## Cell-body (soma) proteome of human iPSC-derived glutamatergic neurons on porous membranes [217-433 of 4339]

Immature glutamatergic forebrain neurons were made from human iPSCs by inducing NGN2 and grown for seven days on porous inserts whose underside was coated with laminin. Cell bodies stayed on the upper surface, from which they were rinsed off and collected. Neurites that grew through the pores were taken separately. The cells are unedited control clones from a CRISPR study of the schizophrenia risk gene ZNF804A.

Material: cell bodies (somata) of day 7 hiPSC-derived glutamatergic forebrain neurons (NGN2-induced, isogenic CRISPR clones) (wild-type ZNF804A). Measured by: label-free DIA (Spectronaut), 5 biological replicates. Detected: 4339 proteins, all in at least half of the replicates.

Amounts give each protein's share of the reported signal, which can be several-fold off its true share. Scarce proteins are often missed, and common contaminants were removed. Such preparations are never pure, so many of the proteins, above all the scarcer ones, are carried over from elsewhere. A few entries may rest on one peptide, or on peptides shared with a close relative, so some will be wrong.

gene,accession,share (%),usual location
RPS4X,P62701,0.086,cytoplasm and nucleus
GAP43,P17677,0.086,cell membrane and cell projection
RPN1,P04843,0.086,endoplasmic reticulum and melanosome
MAP2,P11137,0.085,cytoplasm and cytoskeleton
RPS12,P25398,0.085,cytoplasm and nucleus
PSMC2,P35998,0.085,cytoplasm
PPIA,P62937,0.085,cytoplasm and secreted
IGF2BP3,O00425,0.085,nucleus and cytoplasm
KIF5C,O60282,0.085,cytoplasm and cytoskeleton
PRPF19,Q9UMS4,0.084,nucleus and nucleoplasm
SF3B2,Q13435,0.084,nucleus
RBBP4,Q09028,0.083,nucleus and chromosome
GNAO1,P09471,0.083,cell membrane and membrane
TPM2,P07951,0.083,cytoplasm and cytoskeleton
DDX1,Q92499,0.082,nucleus and cytoplasm
RCN1,Q15293,0.082,endoplasmic reticulum
RPL8,P62917,0.081,cytoplasm
RUVBL2,Q9Y230,0.081,nucleus and nucleoplasm
STXBP1,P61764,0.079,cytoplasm and cytosol
COL1A2,P08123,0.079,secreted and extracellular space
RPL4,P36578,0.079,cytoplasm
EPB41L3,Q9Y2J2,0.079,cytoplasm and cytoskeleton
API5,Q9BZZ5,0.079,nucleus and cytoplasm
PYGB,P11216,0.079,
HNRNPA3,P51991,0.078,nucleus
COX4I1,P13073,0.078,mitochondrion
MACROH2A2,Q9P0M6,0.078,nucleus and chromosome
PHGDH,O43175,0.077,
RPS6,P62753,0.077,cytoplasm and nucleus
KPNB1,Q14974,0.077,cytoplasm and nucleus
RAC1,P63000,0.076,cell membrane and melanosome
SNRPE,P62304,0.076,cytoplasm and cytosol
RPL10A,P62906,0.076,cytoplasm
DYNC1LI1,Q9Y6G9,0.076,cytoplasm and chromosome
NASP,P49321,0.076,cytoplasm and nucleus
AHCY,P23526,0.075,cytoplasm and melanosome
VIM,P08670,0.075,cytoplasm and cytoskeleton
ACO2,Q99798,0.075,mitochondrion
APEX1,P27695,0.074,nucleus and nucleolus
SND1,Q7KZF4,0.074,cytoplasm and nucleus
CALR,P27797,0.074,endoplasmic reticulum and cytoplasm
PSMB6,P28072,0.074,cytoplasm and nucleus
UCHL1,P09936,0.074,cytoplasm and endoplasmic reticulum
PARK7,Q99497,0.074,cell membrane and cytoplasm
SHMT2,P34897,0.074,mitochondrion and cytoplasm
ALDH7A1,P49419,0.073,cytoplasm and cytosol
CAPRIN1,Q14444,0.073,cytoplasm and cytoplasmic ribonucleoprotein granule
PRRC2C,Q9Y520,0.073,cytoplasm and stress granule
FASN,P49327,0.073,cytoplasm and melanosome
GDI2,P50395,0.073,cytoplasm and membrane
HNRNPL,P14866,0.073,nucleus and nucleoplasm
RPS16,P62249,0.073,cytoplasm and nucleus
CNDP2,Q96KP4,0.072,cytoplasm
YWHAQ,P27348,0.072,cytoplasm
LMNB2,Q03252,0.072,nucleus
PDHB,P11177,0.072,mitochondrion
LAMP1,P11279,0.071,lysosome and endosome membrane
ELAVL2,Q12926,0.071,
SARS1,Q5T5C7,0.071,
CAND1,Q86VP6,0.071,cytoplasm and nucleus
UBE2V2,Q15819,0.07,
SERPINH1,P50454,0.07,endoplasmic reticulum
ACLY,P53396,0.07,cytoplasm and cytosol
PSMD14,O00487,0.07,
ARPC4,P59998,0.07,cytoplasm and cytoskeleton
RPS13,P62277,0.07,cytoplasm and nucleus
HSPA4,P34932,0.069,cytoplasm
GAA,P10253,0.069,lysosome
DBN1,Q16643,0.068,cytoplasm and cell projection
RPS3A,P61247,0.068,cytoplasm and nucleus
OAT,P04181,0.068,mitochondrion
CSE1L,P55060,0.068,cytoplasm and nucleus
PGRMC1,O00264,0.068,microsome membrane and smooth endoplasmic reticulum membrane
HSP90AB4P,Q58FF6,0.068,cytoplasm
ARF4,P18085,0.067,Golgi and membrane
DLAT,P10515,0.067,mitochondrion
YBX1,P67809,0.067,cytoplasm and nucleus
SPTAN1,A0A0D9SF54,0.066,
PCBP1,Q15365,0.066,nucleus and cytoplasm
GARS1,P41250,0.066,cytoplasm and cell projection
IMMT,Q16891,0.066,mitochondrion
LIN28A,Q9H9Z2,0.066,cytoplasm and rough endoplasmic reticulum
RUVBL1,Q9Y265,0.065,nucleus and nucleoplasm
EEF1D,E9PRY8,0.065,
TUBAL3,A6NHL2,0.065,cytoplasm and cytoskeleton
HNRNPH3,P31942,0.065,nucleus
NOVA1,P51513,0.064,nucleus
VAT1,Q99536,0.064,cytoplasm and mitochondrion
EIF4A2,Q14240,0.063,
CYB5R3,P00387,0.063,endoplasmic reticulum and mitochondrion
UGP2,Q16851,0.063,cytoplasm
DLD,P09622,0.063,mitochondrion and nucleus
FAU,P62861,0.062,cytoplasm and nucleus
PSMC3,P17980,0.062,cytoplasm and nucleus
PSMD8,P48556,0.062,
ADD1,P35611,0.062,cytoplasm and cytoskeleton
DHX15,O43143,0.062,nucleus and nucleolus
PRKDC,P78527,0.061,nucleus and nucleolus
TRA2B,P62995,0.061,nucleus
HMGCS1,Q01581,0.061,cytoplasm
GLUD1,P00367,0.061,mitochondrion and endoplasmic reticulum
ATP5F1C,P36542,0.061,mitochondrion
RUFY3,Q7L099,0.061,cytoplasm and endomembrane system
MAPT,A0A7P0T936,0.061,
RBP1,P09455,0.061,cytoplasm and lipid droplet
RBM4,Q9BWF3,0.061,nucleus and nucleolus
PSMC4,P43686,0.06,cytoplasm and nucleus
RPL3,P39023,0.06,nucleus and nucleolus
VPS41,P49754,0.06,endosome membrane and late endosome membrane
PRDX6,P30041,0.06,cytoplasm and lysosome
LRRC59,Q96AG4,0.06,microsome membrane and endoplasmic reticulum
DPYSL4,O14531,0.06,cytoplasm
VPS35,Q96QK1,0.06,cytoplasm and membrane
ALDH2,P05091,0.059,mitochondrion
PRMT1,Q99873,0.059,nucleus and nucleoplasm
ACTR1A,P61163,0.059,cytoplasm and cytoskeleton
AGBL2,Q5U5Z8,0.059,cytoplasm and cytosol
MYL6,P60660,0.059,
HNRNPA0,Q13151,0.059,nucleus
LSS,P48449,0.059,endoplasmic reticulum
FH,P07954,0.058,mitochondrion and cytoplasm
PSMD13,Q9UNM6,0.058,
RTCB,Q9Y3I0,0.058,nucleus and cytoplasm
LMAN2,Q12907,0.058,endoplasmic reticulum and Golgi
RPL27,P61353,0.058,cytoplasm and cytosol
WDR86,Q86TI4,0.058,
RBM39,Q14498,0.058,nucleus
TUBA4B,Q9H853,0.057,cytoplasm and cytoskeleton
ACIN1,Q9UKV3,0.057,nucleus and nucleoplasm
ARF3/ARF1,P61204,0.057,Golgi and cytoplasm
LRRK1,Q38SD2,0.057,cytoplasm and cell membrane
PSMA6,P60900,0.057,cytoplasm and nucleus
PTBP2,Q9UKA9,0.057,nucleus
GNB1,F6X3N5,0.057,
ELAVL3,Q14576,0.056,
DDB1,Q16531,0.056,cytoplasm and nucleus
PSMA3,P25788,0.056,cytoplasm and nucleus
UBA2,Q9UBT2,0.056,cytoplasm and nucleus
TARDBP,Q13148,0.056,nucleus and cytoplasm
ACAT1,P24752,0.055,mitochondrion
RPL13,P26373,0.055,cytoplasm
RPL26/RPL26L1,P61254,0.055,cytoplasm
RPS26,P62854,0.055,cytoplasm and cytosol
RAB2A,P61019,0.055,endoplasmic reticulum and melanosome
CREBRF,Q8IUR6,0.055,nucleus
HSPE1-MOB4,S4R3N1,0.055,
MAPRE1,Q15691,0.055,cytoplasm and cytoskeleton
MYEF2,Q9P2K5,0.055,nucleus
PSMB7,Q99436,0.054,cytoplasm and nucleus
GLOD4,Q9HC38,0.054,mitochondrion
SACM1L,Q9NTJ5,0.054,endoplasmic reticulum and Golgi
HMGB3,O15347,0.054,nucleus and chromosome
SNRPD2,P62316,0.054,cytoplasm and cytosol
RPS2,P15880,0.054,cytoplasm and nucleus
KLC1,Q07866,0.053,cell projection and growth cone
PGK1,P00558,0.053,cytoplasm and cytosol
WDR1,O75083,0.053,cytoplasm and cytoskeleton
ACAA2,P42765,0.053,mitochondrion
COX5B,P10606,0.053,mitochondrion
FLNC,Q14315,0.053,cytoplasm and membrane
ERP44,Q9BS26,0.052,endoplasmic reticulum
TIAL1,Q01085,0.052,nucleus and cytoplasm
TPI1,P60174,0.052,cytoplasm
HSD17B10,Q99714,0.052,mitochondrion
LYPLA1,O75608,0.052,cytoplasm and cell membrane
HKDC1,Q2TB90,0.052,cytoplasm and mitochondrion
RABL3,Q5HYI8,0.052,
EPRS1,P07814,0.052,cytoplasm and cytosol
PSMB2,P49721,0.051,cytoplasm and nucleus
HSPA1A/HSPA1B,P0DMV8,0.051,cytoplasm and nucleus
IMPDH2,P12268,0.051,cytoplasm and nucleus
DDOST,P39656,0.051,endoplasmic reticulum
SSBP1,Q04837,0.051,mitochondrion
CCAR1,Q8IX12,0.051,cytoplasm and perinuclear region
SRSF9,Q13242,0.05,nucleus
NCSTN,Q92542,0.05,membrane and cytoplasmic vesicle membrane
MAGOH/MAGOHB,P61326,0.05,nucleus and cytoplasm
DCTN2,Q13561,0.05,cytoplasm and cytoskeleton
SLC25A13,Q9UJS0,0.05,mitochondrion
SCARB2,Q14108,0.05,lysosome
PPIE,Q9UNP9,0.049,nucleus
RPL17,P18621,0.049,cytoplasm
EWSR1,Q01844,0.049,nucleus and cytoplasm
PRMT3,O60678,0.049,cytoplasm and cytosol
PSMD2,Q13200,0.049,
PAFAH1B1,P43034,0.049,cytoplasm and cytoskeleton
PUF60,A0A0J9YVP6,0.049,
CKAP4,Q07065,0.049,endoplasmic reticulum and cell membrane
RPS10-NUDT3,A0A1W2PQS6,0.049,
SEPTIN7,Q16181,0.049,cytoplasm and chromosome
RPL38,P63173,0.049,cytoplasm
MSN,P26038,0.049,cell membrane and cytoplasm
SUCLA2,Q9P2R7,0.048,mitochondrion
SNCG,O76070,0.048,cytoplasm and perinuclear region
RPL7,P18124,0.048,cytoplasm
TAGLN3,Q9UI15,0.048,
PSIP1,O75475,0.048,nucleus
EIF4G2,P78344,0.048,
LDB1,Q86U70,0.048,nucleus
SRRT,Q9BXP5,0.047,nucleus and nucleoplasm
SLC25A24,Q6NUK1,0.047,mitochondrion
ARCN1,P48444,0.047,cytoplasm and Golgi
MT-CO2,P00403,0.047,mitochondrion
TIMM29,Q9BSF4,0.047,mitochondrion
SNRPA1,P09661,0.047,nucleus
COTL1,Q14019,0.047,cytoplasm and cytoskeleton
HDAC2,Q92769,0.047,nucleus and cytoplasm
RPS14,P62263,0.047,cytoplasm and nucleus
DARS1,P14868,0.047,cytoplasm and cytosol
ATP6V1B2,P21281,0.046,apical cell membrane and melanosome
RARS1,P54136,0.046,cytoplasm and cytosol
KIF13A,Q9H1H9,0.046,cytoplasm and cytoskeleton
RPS15A,P62244,0.046,cytoplasm and nucleus
ANXA6,P08133,0.046,cytoplasm and melanosome
MARCKSL1,P49006,0.046,cytoplasm and cytoskeleton
LSM3,P62310,0.046,nucleus
DNM1,Q05193,0.046,cell membrane and membrane